**Major facilitator superfamily domain-containing protein, putative (PF3D7_0916000), Plasmodium falciparum**

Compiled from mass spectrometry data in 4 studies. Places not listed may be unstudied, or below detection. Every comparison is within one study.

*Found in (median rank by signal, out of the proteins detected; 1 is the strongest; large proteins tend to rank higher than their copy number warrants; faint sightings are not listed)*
- gametocytes  #1600 of 4300 (1 study)
- cultured cells  #2000 of 4100 (1 study)

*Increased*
- Plasmodium falciparum parasites in cultured human red blood cells, whole cell lysate | GID1 knockout vs wild type | 1.5× (n=5)
- Plasmodium falciparum parasites in cultured human red blood cells, whole cell lysate | GID2 knockout vs wild type | 1.6× (n=5)

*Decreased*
- Plasmodium falciparum gametocytes in cultured human red blood cells | GD1 knockout vs wild type, day 3 | 1.6× (n=5)
- Plasmodium falciparum gametocytes in cultured human red blood cells | GD1 knockout vs wild type, day 5 | 2.4× (n=5)

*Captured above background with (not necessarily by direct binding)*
- streptavidin pull-downs from asynchronous blood-stage Plasmodium falciparum parasites with endogenously tagged AP1 mu subunit and N-terminally fused miniTurbo | rapalog vs no rapalog (N-terminal miniTurbo) | 4.4× (n=2)
- streptavidin pull-downs from Plasmodium falciparum PfPhIL1-BirA-GFP blood-stage parasites vs streptavidin pull-downs from Plasmodium falciparum 3D7 blood-stage parasites | PhIL1-BirA-GFP with biotin vs wild-type 3D7 with biotin | 12× (n=2)
- streptavidin pull-downs from Plasmodium falciparum 3D7-iGP stage III gametocytes grown in human erythrocytes | SPM3-BirA*-GFP pull-down vs parental control pull-down | 2.7× (n=3)